# Nuclear receptor coactivator 6 (NCOA6), Homo sapiens [Q14686]

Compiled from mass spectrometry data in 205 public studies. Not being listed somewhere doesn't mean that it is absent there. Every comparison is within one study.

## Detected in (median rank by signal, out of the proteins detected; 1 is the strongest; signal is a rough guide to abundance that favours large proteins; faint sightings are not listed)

- endothelial colony forming cells  no. 530 of 8300 (1 study)
- esophagus  no. 1900 of 6000 (1 study)
- T-ALL cells  no. 2500 of 7500 (1 study)
- SK-MEL-2 cells  no. 2400 of 6600 (1 study)
- jejunal mucosa  no. 2500 of 6400 (1 study)
- RC-K8 cells  no. 2800 of 7800 (1 study)
- jejunal enterocytes  no. 2600 of 6200 (1 study)
- jejunal enteroids  no. 2700 of 6700 (1 study)
- Flp-In T-REx 293 cells  no. 3100 of 8300 (1 study)
- D283 Med cells  no. 3300 of 9600 (1 study)
- K029A cells  no. 2800 of 6600 (1 study)
- colon organoids  no. 2900 of 6800 (1 study)
- A549 cells (Homo sapiens with Simian adenovirus Y25 with Severe acute respiratory syndrome coronavirus 2)  no. 2800 of 6400 (1 study)
- HUVEC  no. 3300 of 8500 (1 study)
- cultured breast cell line  no. 3000 of 6900 (1 study)
- RCC4 cells  no. 2900 of 6300 (1 study)
- BeWo b30 cells  no. 2300 of 4000 (1 study)
- BT-20 cells  no. 3300 of 8100 (1 study)
- Mast97 cells  no. 3500 of 8700 (1 study)
- mammary epithelial and breast cancer cell lines  no. 2500 of 4300 (1 study)
- AsPC-1 cells  no. 2400 of 4000 (1 study)
- kidney endothelial cells  no. 3600 of 8500 (1 study)
- MAST109 cells  no. 3700 of 8700 (1 study)
- brain endothelial cells  no. 3600 of 8500 (1 study)
- SK-MEL-147 cells  no. 3500 of 8000 (1 study)
- soleus muscle  no. 3000 of 5800 (1 study)
- KCNR cells  no. 3800 of 8700 (1 study)
- THP-1 macrophages  no. 3400 of 7100 (1 study)
- lung endothelial cells  no. 3800 of 8500 (1 study)
- MRC-5 cells  no. 3100 of 5900 (1 study)
- MRC-5 cells (Homo sapiens with Simian adenovirus Y25 with Severe acute respiratory syndrome coronavirus 2)  no. 3200 of 5900 (1 study)
- Panc 10.05 cells  no. 3000 of 5500 (1 study)
- NCI-H929 cells  no. 3800 of 8500 (1 study)
- KBM-7 cells  no. 3700 of 7500 (1 study)
- aortic endothelial cells  no. 3900 of 8600 (1 study)
- THP-1 macrophages (Homo sapiens with Vaccinia virus)  no. 3600 of 7200 (1 study)
- low-grade serous ovarian carcinoma cell lines  no. 3200 of 5500 (1 study)
- BT-474 cells  no. 3900 of 8000 (2 studies, 3400 to 4300)
- cardiac endothelial cells  no. 4000 of 8400 (1 study)
- MEL202 R625G-DEG cells  no. 3900 of 7900 (1 study)
- OCI-Ly1 cells  no. 3900 of 7900 (1 study)
- iPSC-derived midbrain progenitor cells  no. 3600 of 6700 (1 study)
- MDA-MB-231 cells  no. 4300 of 9300 (5 studies, 3800 to 6300)
- K562 cells  no. 3900 of 7500 (7 studies, 810 to 5300)
- liver endothelial cells  no. 4100 of 8400 (1 study)
- Huh7 cells (Homo sapiens with Severe acute respiratory syndrome coronavirus 2)  no. 3900 of 7600 (1 study)
- NCI-H1975 cells  no. 4000 of 7900 (1 study)
- tumor  no. 3600 of 6200 (1 study)
- JJN-3 cells  no. 4200 of 8400 (1 study)
- hTERT RPE-1 cells  no. 3900 of 7100 (1 study)
- LS1034 cells  no. 4100 of 7900 (1 study)
- hESC-derived organoids  no. 3900 of 7200 (1 study)
- LNCaP cells  no. 3700 of 6300 (1 study)
- SH-SY5Y cells  no. 4400 of 8700 (7 studies, 3500 to 5200)
- iPSC-derived cardiomyocytes  no. 4900 of 11000 (1 study)
- prostate cancer organoids  no. 4000 of 7100 (1 study)
- 293T cells (Homo sapiens with Severe acute respiratory syndrome coronavirus 2)  no. 4100 of 7600 (1 study)
- A549 cells  no. 4200 of 7900 (5 studies, 2900 to 5300)
- HMC3 cells  no. 4300 of 8100 (2 studies, 3600 to 5000)
- 293T cells  no. 4200 of 7600 (1 study)
- GSC456 glioblastoma stem cells  no. 4000 of 7000 (1 study)
- LP-1 cells  no. 4300 of 8100 (1 study)
- HT-29 cells  no. 4700 of 9400 (2 studies, 4200 to 5100)
- HEK293 cells  no. 4100 of 7300 (14 studies, middle half 3600 to 4900)
- neural stem cells  no. 4400 of 8400 (2 studies, 3000 to 5900)
- BLM cells  no. 4300 of 7700 (1 study)
- 2-cell embryo  no. 3800 of 6100 (1 study)
- blood outgrowth endothelial cells  no. 4500 of 8300 (1 study)
- OPM-2 cells  no. 4400 of 8100 (1 study)
- Huh7 cells  no. 4300 of 7500 (6 studies, 3900 to 5400)
- MM.1S cells  no. 4300 of 7600 (2 studies, 4000 to 4600)
- MDA-MB-468 cells  no. 5200 of 11000 (1 study)
- VCaP cells  no. 4200 of 7100 (1 study)
- HFFF-TERT fibroblasts (Homo sapiens with human cytomegalovirus)  no. 4200 of 7300 (1 study)
- TT cells  no. 4500 of 8100 (1 study)
- Flp-In 293 cells  no. 4400 of 7700 (1 study)
- HEK293T cells  no. 4400 of 7600 (11 studies, middle half 3700 to 4700)
- LM2 cells  no. 4200 of 7100 (1 study)
- embryonic stem cells  no. 4900 of 9300 (2 studies, 3800 to 6000)
- A431 cells  no. 4500 of 7900 (1 study)
- HaCaT cells (Homo sapiens with Human alphaherpesvirus 1)  no. 3900 of 5800 (1 study)
- COR-L24 cells  no. 4700 of 8500 (1 study)
- PC-3 cells  no. 4400 of 7600 (3 studies, 4100 to 6200)
- HAP1 cells  no. 4500 of 7600 (5 studies, 4200 to 6400)
- colorectal cancer organoids  no. 4100 of 6200 (1 study)
- valve interstitial cells  no. 4500 of 7600 (1 study)
- DLD-1 cells  no. 5000 of 9300 (2 studies, 3900 to 6100)
- HL-60 cells  no. 4000 of 5900 (1 study)
- A375 cells  no. 4500 of 7400 (4 studies, 2700 to 5400)
- SW480 cells  no. 4900 of 8500 (2 studies, 4700 to 5000)
- Merkel cell carcinoma xenograft tumor (Homo sapiens with Mus musculus)  no. 5500 of 11000 (1 study)
- SW620 cells  no. 4700 of 7900 (1 study)
- Huh7 cells (Homo sapiens with SARS coronavirus)  no. 4300 of 6500 (1 study)
- CD4+ T cells  no. 4700 of 7700 (2 studies, 4500 to 4900)
- NCI-H2030 cells  no. 4800 of 7900 (1 study)
- glioblastoma cells  no. 4500 of 7200 (1 study)
- PSN1 cells  no. 5100 of 8900 (1 study)
- cancer cell lines  no. 4500 of 6900 (2 studies, 4400 to 4500)
- SUM159PT cells  no. 4300 of 6400 (1 study)
- THP-1 cells  no. 4200 of 6000 (3 studies, 2100 to 4700)
- HaCaT cells  no. 4800 of 7700 (2 studies, 3900 to 5600)
- A549-ACE2 cells (Homo sapiens with Severe acute respiratory syndrome coronavirus 2)  no. 4300 of 6300 (1 study)
- BJ-5ta cells  no. 4400 of 6400 (1 study)
- NALM-6 cells  no. 4900 of 8100 (1 study)
- ARPE-19 cells  no. 5000 of 8300 (1 study)
- CD34+ hematopoietic stem/progenitor cells  no. 4600 of 7000 (1 study)
- SEM cells  no. 4900 of 8100 (1 study)
- lymphoma cell lines  no. 5200 of 9100 (1 study)
- A549-ACE2 cells  no. 4300 of 6300 (1 study)
- SK-N-BE(2) cells  no. 4800 of 7600 (1 study)
- medulloblastoma  no. 5000 of 8200 (1 study)
- medulloblastoma tumor  no. 5100 of 8300 (1 study)
- MCF10A cells  no. 4900 of 7800 (2 studies, 4200 to 5700)
- LPS141 cells  no. 5100 of 8200 (1 study)
- melanoma cells  no. 4800 of 7400 (1 study)
- Calu-3 cells  no. 4800 of 7400 (1 study)
- LNCaP AI cells  no. 4600 of 6700 (1 study)
- SW1990 cells  no. 4800 of 7000 (1 study)
- A549 cells (Homo sapiens with Influenza A virus)  no. 5300 of 8600 (1 study)
- OVCAR-3 cells  no. 5300 of 8700 (2 studies, 4700 to 5900)
- Jurkat cells  no. 5100 of 7700 (5 studies, 3400 to 5700)
- U937 cells  no. 4900 of 7300 (1 study)
- HepG2 cells  no. 5500 of 9000 (2 studies, 4800 to 6200)
- MCF-7 cells  no. 5300 of 8300 (5 studies, 3800 to 5800)
- embryoid bodies  no. 5500 of 9000 (1 study)
- foreskin fibroblasts  no. 5500 of 9000 (1 study)
- Caco-2 cells  no. 5100 of 7400 (1 study)
- cultured cancer cells  no. 5400 of 8300 (1 study)
- SU.86.86 cells  no. 5300 of 7900 (1 study)
- renal proximal tubular epithelial cells  no. 5200 of 7500 (1 study)
- renal proximal tubular epithelial cells (Homo sapiens with BK polyomavirus)  no. 5200 of 7500 (1 study)
- Calu-3 cells (Homo sapiens with Severe acute respiratory syndrome coronavirus 2)  no. 5200 of 7400 (1 study)
- prostate cancer cells  no. 5900 of 9600 (1 study)
- MD55A3 cells  no. 5300 of 7700 (1 study)
- 1321N1 cells  no. 6300 of 11000 (1 study)
- mammary xenograft tumor (Homo sapiens with Mus musculus)  no. 5500 of 8100 (1 study)
- kidney tubular epithelial cells  no. 6000 of 9200 (1 study)
- U2OS cells  no. 5900 of 8700 (3 studies, 4500 to 6600)
- iPSC-derived neural cells  no. 5700 of 8300 (1 study)
- SK-MEL-28 cells  no. 6600 of 11000 (1 study)
- ovarian tumor  no. 6100 of 8900 (1 study)
- LS180 cells  no. 6800 of 11000 (1 study)
- HCT116 cells  no. 6600 of 9900 (2 studies, 6200 to 6900)
- colorectal tumor  no. 6900 of 10000 (1 study)

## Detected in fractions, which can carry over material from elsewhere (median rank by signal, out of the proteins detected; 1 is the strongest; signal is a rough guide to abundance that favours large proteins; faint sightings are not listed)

- HEK293 cells, chromatin  no. 1300 of 4500 (1 study)
- naive pluripotent stem cells, chromatin  no. 1600 of 5600 (1 study)

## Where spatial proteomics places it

- nucleus  U2OS cells, NCI-H1568 cells, NCI-H1975 cells, NCI-H2009 cells, NCI-H727 cells, Flp-In 293 cells, HEK293 cells, iNeurons
- nucleosol  HCC827 cells, MCF7 cells, NCI-H322 cells

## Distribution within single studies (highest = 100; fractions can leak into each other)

- bone cancer cell lines 100, haematopoietic and lymphoid cancer cell lines 92, urinary tract cancer cells 78, prostate cancer cell lines 74, down to thyroid cancer cells 32
- SUM185PE cells 100, HCC1599 cells 83, MDA-MB-453 cells 75, HCC1937 cells 73, down to MDA-MB-231 cells 53
- SK-MEL-147 cells 100, SK-MEL-2 cells 98, MCF7 cells 91, NCI-H1975 cells 78, down to LPS141 cells 44
- Panc 10.05 cells 100, AsPC-1 cells 34, SW1990 cells 34, MIA PaCa-2 cells 20, down to HPAC cells 5
- fractions of neural stem cells: nucleus 100, whole 32, cytosol 18

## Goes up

- 22Rv1 prostate cancer cells vs benign RWPE-1 cells, both in MEM — human 22Rv1 prostate cancer cells vs human RWPE-1 benign prostate epithelial cells — quantified only in 22Rv1 (n=3)
- doxycycline-induced EWSR1-FLI1 knockdown vs untreated — human A673 Ewing sarcoma cells with doxycycline-inducible EWSR1-FLI1 shRNA — 1.8× (n=3)
- doxycycline-induced EWSR1-FLI1 knockdown vs untreated — human CHLA-10 Ewing sarcoma cells with doxycycline-inducible EWSR1-FLI1 shRNA — 1.6× (n=3)
- embryoid body differentiation vs undifferentiated stem cells — embryoid bodies differentiated from human H9 embryonic stem cells vs human H9 embryonic stem cells — 1.3× (n=3)
- embryoid body differentiation vs undifferentiated stem cells — embryoid bodies differentiated from human HS980 embryonic stem cells vs human HS980 embryonic stem cells — 1.3× (n=3)
- doxycycline-induced EWSR1-FLI1 knockdown vs untreated — human EW-22 Ewing sarcoma cells with doxycycline-inducible EWSR1-FLI1 shRNA — 2.6× (n=3)
- doxycycline-induced EWSR1-FLI1 knockdown vs untreated — human EW-7 Ewing sarcoma cells with doxycycline-inducible EWSR1-FLI1 shRNA — 2.2× (n=3)
- day 1 vs day 0 of neuronal differentiation — H9 human embryonic stem cells differentiating into induced neurons by NGN2 induction — 1.6× (n=2)
- day 2 vs day 0 of neuronal differentiation — H9 human embryonic stem cells differentiating into induced neurons by NGN2 induction — 2.1× (n=2)
- day 4 vs day 0 of neuronal differentiation — H9 human embryonic stem cells differentiating into induced neurons by NGN2 induction — 2.3× (n=2)
- day 6 vs day 0 of neuronal differentiation — H9 human embryonic stem cells differentiating into induced neurons by NGN2 induction — 2.4× (n=2); this study has 3 more such comparisons
- day 7 of neuronal induction vs undifferentiated iPSCs — human iPSC-derived cells carrying doxycycline-inducible NGN2, cultured feeder-free — 3.1× (n=3)
- day 14 of neuronal induction vs undifferentiated iPSCs — human iPSC-derived cells carrying doxycycline-inducible NGN2, cultured feeder-free — 3.1× (n=3)
- iPSC 201B7 vs parental dermal fibroblasts — human induced pluripotent stem cells 201B7 vs human dermal fibroblasts HDF1388 in culture — 7× (n=3)
- passage 0 vs day 17 of differentiation — human induced pluripotent stem cells differentiated into keratinocytes in culture — 1.7× (n=5)
- day 7 of neuronal differentiation vs undifferentiated iPSCs — human KOLF2.1J iPSCs differentiated into neurons in culture — 4.8× (n=5)
- day 9 of differentiation vs day 0 iPSCs — human Ff-I01 iPSCs differentiated into hepatocyte-like cells in 2D culture — 1.6× (n=3)
- day 11 of differentiation vs day 0 iPSCs — human Ff-I01 iPSCs differentiated into hepatocyte-like cells in 2D culture — 1.8× (n=3)
- day 13 of differentiation vs day 0 iPSCs — human Ff-I01 iPSCs differentiated into hepatocyte-like cells in 2D culture — 2.1× (n=3)
- day 17 of differentiation vs day 0 iPSCs — human Ff-I01 iPSCs differentiated into hepatocyte-like cells in 2D culture — 2.2× (n=2)
- apical-out suspension culture vs Matrigel culture, both in differentiation medium for 6 days — human jejunal enteroids derived from adult stem cells — 1.7× (n=4)
- doxycycline-induced EWSR1-FLI1 knockdown vs untreated — human MHH-ES-1 Ewing sarcoma cells with doxycycline-inducible EWSR1-FLI1 shRNA — 2.3× (n=3)
- DOT1L inhibitor plus EZH2 inhibitor vs DMSO — human OCI-Ly18 diffuse large B cell lymphoma cells — 1.5× (n=4)
- doxycycline-induced EWSR1-FLI1 knockdown vs untreated — human POE Ewing sarcoma cells with doxycycline-inducible EWSR1-FLI1 shRNA — 2.2× (n=3)
- doxycycline-induced EWSR1-FLI1 knockdown vs untreated — human RD-ES Ewing sarcoma cells with doxycycline-inducible EWSR1-FLI1 shRNA — 1.6× (n=3)
- day 8 vs day 0 of neuronal induction, 2D culture — human ReNcell neural stem cells differentiated into neurons — 3.6× (n=2)
- day 18 vs day 0 of neuronal induction, 2D culture — human ReNcell neural stem cells differentiated into neurons — 3.1× (n=2)
- day 8 vs day 0 of neuronal induction, 3D culture — human ReNcell neural stem cells differentiated into neurons — 3.6× (n=2)
- day 18 vs day 0 of neuronal induction, 3D culture — human ReNcell neural stem cells differentiated into neurons — 3.6× (n=2)
- 2% DMSO vs N2B27 medium without DMSO — human naive pluripotent stem cells differentiated in 2D culture toward trophectoderm — 1.7×
- TA shRNA knockdown vs no knockdown, both with doxycycline for 9 days — human WaGa Merkel cell carcinoma cells — 2.3× (n=3)

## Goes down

- CR-1-31-B (10 nM, 36 h) vs DMSO — human A375 melanoma cells — 1.6× (n=4)
- EBV infection (7 days) vs uninfected — primary B cells isolated from human peripheral blood and cultured — 1.3× (n=3)
- EBV infection (14 days) vs uninfected — primary B cells isolated from human peripheral blood and cultured — 1.4× (n=3)
- EBV infection (28 days) vs uninfected — primary B cells isolated from human peripheral blood and cultured — 1.5× (n=3)
- doxycycline-induced EWSR1-ERG knockdown vs untreated — human CHLA-25 Ewing sarcoma cells with doxycycline-inducible EWSR1-ERG shRNA — 2.1× (n=3)
- orthochromatic stage vs polychromatophilic stage — FACS-sorted erythroid cells from in vitro differentiation of human CD34+ hematopoietic stem and progenitor cells — 2× (n=4)
- 5 µM FRB44 vs untreated — patient-derived GNS166 glioma stem cells cultured as adherent neural stem cell cultures — 1.8× (n=4)
- 5 µM FRB56 vs untreated — patient-derived GNS166 glioma stem cells cultured as adherent neural stem cell cultures — 1.8× (n=4)
- FLAG-UPF3A overexpression vs wild type — human HEK293 cells — quantified only in wild type (n=4)
- NDUFA8 knockout vs wild type — human HEK293T cells — 4.2× (n=3)
- NDUFB10 knockout vs wild type — human HEK293T cells — quantified only in wild type (n=3)
- MG132 vs DMSO in cysteine-free medium — human HEK293T cells — 1.7× (n=4)
- Inflachromene (5 days) vs untreated — proliferative early-passage human IMR90 lung fibroblasts — 1.9× (n=3)
- serum starvation (0.01% FBS, 1 day) vs complete medium — proliferative early-passage human IMR90 lung fibroblasts — 1.7× (n=3)
- palbociclib (7 days) vs DMSO, in serum-containing medium — human MDA-MB-231 breast cancer cells — 1.8× (n=2)
- palbociclib (7 days) vs DMSO, serum-free medium for the last 24 h — human MDA-MB-231 breast cancer cells — 1.9× (n=3)
- compound T (48 h) vs DMSO — human NCI-H660 cells — 1.6× (n=3)
- wheldone (1 µM, 24 h) vs DMSO — human OV231 ovarian cancer cells — 1.9× (n=3)
- 5 uM brequinar (7 days) vs DMSO — human PaTu-8902 pancreatic cancer cells — 1.5× (n=3)
- compound T (48 h) vs DMSO — human PC3 cells — 1.6× (n=3)

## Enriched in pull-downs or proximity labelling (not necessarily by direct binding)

- BRD9-TurboID vs mCherry-TurboID control — streptavidin pull-downs of biotinylated proteins from human A549 cells expressing BRD9-TurboID vs streptavidin pull-downs of biotinylated proteins from human A549 cells expressing mCherry-TurboID — 4.5× (n=3)
- BirA*-GR pull-down vs BirA* alone, both with dexamethasone — BioID streptavidin pull-downs of BirA*-GR from human Flp-In T-REx 293 cells vs streptavidin pull-downs of BirA* control from human Flp-In T-REx 293 cells — 120× (n=2)
- TurboID-PARP7 pull-down vs parental cells without TurboID — streptavidin pull-downs of biotinylated proteins from human HAP1 cells — quantified only in TurboID-PARP7 (n=3)
- BirA*Flag-tLT330 pull-down vs BirA*Flag alone — streptavidin pull-downs from human HEK293 cells — 3.8× (n=3)
- tLT330-BirA*Flag pull-down vs BirA*Flag alone — streptavidin pull-downs from human HEK293 cells — 5.1× (n=3)
- anti-CCT3 IP vs mock IgG IP, nuclear fraction — pull-downs from the nuclear fraction of DSP-crosslinked human HEK293-F cells — quantified only in nucleus CCT3 (n=4)
- GlcNAz labeling vs no GlcNAz — GlcNAz click-chemistry pull-downs from human HEK293T cells — 6.4× (n=3)
- N-terminal BirA-PAX3-FOXO1 proximity labelling vs BirA alone — streptavidin pull-downs of biotinylated proteins from human HEK293T cells — 7.2× (n=4)
- C-terminal BirA-PAX3-FOXO1 proximity labelling vs BirA alone — streptavidin pull-downs of biotinylated proteins from human HEK293T cells — 15× (n=4)
- BioID-Myc-EYA4 pull-down vs BioID-Myc alone — streptavidin pull-downs of biotinylated proteins from human HEK293T cells expressing BioID-Myc constructs — 3.8× (n=4)
- TRMT112-BirA* pull-down vs BirA* alone — BioID streptavidin pull-downs from human HEK293T cells — 2.7× (n=5)
- TRMT112-BirA* pull-down vs eGFP-BirA* — BioID streptavidin pull-downs from human HEK293T cells — 2.7× (n=5)
- ZNF746 miniTurbo pull-down (DMSO) vs NLS-miniTurbo control — streptavidin pull-downs of biotinylated proteins from human HEK293T cells expressing miniTurbo fusions — quantified only in ZNF746 DMSO (n=3)
- BirA-YAP pull-down vs BirA empty — streptavidin BioID pull-downs from human LX-2 hepatic stellate cells — quantified only in BirA-YAP (n=3)
- BirA-TAZ pull-down vs BirA empty — streptavidin BioID pull-downs from human LX-2 hepatic stellate cells — quantified only in BirA-TAZ (n=3)
- IRF9-TurboID vs TurboID-GFP, both with IFN-α2 for 20 min — streptavidin pull-downs of biotinylated proteins from human MRC-5/hTERT lung fibroblasts expressing TurboID fusions — quantified only in IRF9 20 min (n=3)
- C/EBPα p42-BirA vs BirA alone — neutravidin pull-downs of biotinylated proteins from human NB4 cells expressing BirA ligase — 14× (n=8)
- C/EBPα p30-BirA vs BirA alone — neutravidin pull-downs of biotinylated proteins from human NB4 cells expressing BirA ligase — 4× (n=4)
- TurboID-CSN5 with biotin vs without biotin — streptavidin pull-downs from human RPMI8226 cells expressing TurboID-CSN5 — 8.1× (n=3)
- myc-BirA*-TLE1 proximity labelling vs myc-BirA* alone — streptavidin pull-downs from human U2OS cells expressing myc-BirA* constructs — 6.1× (n=2)
- myc-BirA*-TLE3 proximity labelling vs myc-BirA* alone — streptavidin pull-downs from human U2OS cells expressing myc-BirA* constructs — 5.4× (n=2)

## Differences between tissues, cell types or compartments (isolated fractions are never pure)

- nucleus vs cytosol, resting cells — Homo sapiens CD4+ T cells — 4.1× higher (n=3)
- nuclear vs cytoplasmic fraction, mock-infected — Homo sapiens foreskin fibroblasts — quantified only in Nucleus mock (n=3)
- nuclear fraction vs cytoplasmic fraction — Homo sapiens HEK293F cells — 3.7× higher (n=4)
- nucleus vs whole cell input — human neural stem cells — 3× higher (n=4)
- nucleus vs cytosol — human neural stem cells — 4.6× higher (n=4)

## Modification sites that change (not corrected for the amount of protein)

- K1281 acetylation (Q14686): MS-275 (3 µM, 24 h) vs untreated — human HAP1 cells — 1.3× lower (n=3)
- K1322 acetylation (Q14686): MS-275 (3 µM, 24 h) vs untreated — human HAP1 cells — 1.4× lower (n=3)
- K1350 acetylation (Q14686): MS-275 (3 µM, 24 h) vs untreated — human HAP1 cells — 1.6× higher (n=3)
- K1350 acetylation (Q14686): HDAC2 knockout with catalytically inactive HDAC2 vs wild type — human HAP1 cells — 2× higher (n=3)
- K1815 acetylation (Q14686): KANSL2 knockout vs wild type — human JJN3 multiple myeloma cells — 1.6× higher (n=4)
- K2009 acetylation (Q14686): MS-275 (3 µM, 24 h) vs untreated — human HAP1 cells — 1.4× higher (n=3)
- K2058 acetylation (Q14686): MS-275 (3 µM, 6 h) vs untreated — human HAP1 cells — 1.6× higher (n=3)
- K2058 acetylation (Q14686): MS-275 (3 µM, 24 h) vs untreated — human HAP1 cells — 3.2× higher (n=3)
- K2058 acetylation (Q14686): HDAC2 knockout with catalytically inactive HDAC2 vs wild type — human HAP1 cells — 1.9× higher (n=3)
- K2058 acetylation (Q14686): HDAC3 knockout with catalytically inactive HDAC3 vs wild type — human HAP1 cells — 1.4× higher (n=3)
- S1325 phosphorylation (Q14686): 4 days vs 0 min of differentiation — human pluripotent stem cells differentiating into cerebral organoids — 1.6× higher (n=4)
- S1325 phosphorylation (Q14686): 8 days vs 0 min of differentiation — human pluripotent stem cells differentiating into cerebral organoids — 1.4× higher (n=4)
- S1343 phosphorylation (Q14686): vvDD-IL2 vaccinia virus infection vs mock — human PANC-1 pancreatic carcinoma cells — 1.5× lower (n=4)
- S1481 phosphorylation (Q14686): 30 min anti-IgM stimulation vs unstimulated, both with DMSO solvent — human BL-2 Burkitt lymphoma cells — 2× higher (n=2)
- S1481 phosphorylation (Q14686): 10% serum (10 min) vs untreated — human BT-474 cells — 2.9× higher (n=4)
- S1481 phosphorylation (Q14686): 10% serum (10 min) vs untreated — human cardiac myocytes (HCM) in culture — 2.6× higher (n=4)
- S1481 phosphorylation (Q14686): 10% serum (10 min) vs untreated — human DLD-1 cells — 3.8× higher (n=4)
- S1481 phosphorylation (Q14686): 10% serum (10 min) vs untreated — human HaCaT cells — 3.7× higher (n=4)
- S1481 phosphorylation (Q14686): 10% serum (10 min) vs untreated — human MIA PaCa-2 cells — 2× higher (n=4)
- S1481 phosphorylation (Q14686): 10% serum (10 min) vs untreated — human ML-1 cells — 2× higher (n=4)
- S1481 phosphorylation (Q14686): SCF (8 min) vs untreated — human skin-derived mast cells cultured from skin — 11× higher (n=3)
- S1481 phosphorylation (Q14686): SCF (30 min) vs untreated — human skin-derived mast cells cultured from skin — 14× higher (n=3)
- S1481 phosphorylation (Q14686): SCF (8 min) vs untreated — human skin-derived mast cells cultured from foreskin tissue — 11× higher (n=3)
- S1481 phosphorylation (Q14686): SCF (30 min) vs untreated — human skin-derived mast cells cultured from foreskin tissue — 14× higher (n=3)
- S1809 phosphorylation (Q14686): USP7 inhibitor (4 h) vs untreated — human retinal pigment epithelial cells — 1.3× lower (n=2)
- S1809 phosphorylation (Q14686): 4 days vs 0 min of differentiation — human pluripotent stem cells differentiating into cerebral organoids — 1.7× higher (n=4)
- S1809 phosphorylation (Q14686): 8 days vs 0 min of differentiation — human pluripotent stem cells differentiating into cerebral organoids — 1.7× higher (n=4)
- S2018 phosphorylation (Q14686): HBSS starvation (1 h) vs fed DMEM — human A549 cells — 2.5× higher (n=6)
- S2018 phosphorylation (Q14686): 30 min anti-IgM stimulation vs unstimulated, both with DMSO solvent — human BL-2 Burkitt lymphoma cells — 1.5× higher (n=2)
- S2018 phosphorylation (Q14686): 10% serum (10 min) vs untreated — human BT-474 cells — 2.6× higher (n=4)
- S2018 phosphorylation (Q14686): 10% serum (10 min) vs untreated — human cardiac myocytes (HCM) in culture — 2.1× higher (n=4)
- S2018 phosphorylation (Q14686): 10% serum (10 min) vs untreated — human HaCaT cells — 27× higher (n=4)
- S2018 phosphorylation (Q14686): 10% serum (10 min) vs untreated — human ML-1 cells — 1.5× higher (n=4)
- S2043 phosphorylation (Q14686): 30 min anti-IgM stimulation vs unstimulated, both with DMSO solvent — human BL-2 Burkitt lymphoma cells — 8.2× higher (n=2)
- S2043 phosphorylation (Q14686): okadaic acid vs untreated — human retinal pigment epithelial cells — 2.7× higher (n=3)
- S884 phosphorylation (Q14686): 10% serum (10 min) vs untreated — human DLD-1 cells — 7.2× higher (n=4)
- S884 phosphorylation (Q14686): 10% serum (10 min) vs untreated — human HaCaT cells — 14× higher (n=4)
- T1878 phosphorylation (Q14686): MRTX1257 (24 h) vs DMSO — human NCI-H358 lung cancer cells — 1.3× higher (n=4)
- T1880 phosphorylation (Q14686): 10% serum (10 min) vs untreated — human cardiac myocytes (HCM) in culture — 1.7× higher (n=4)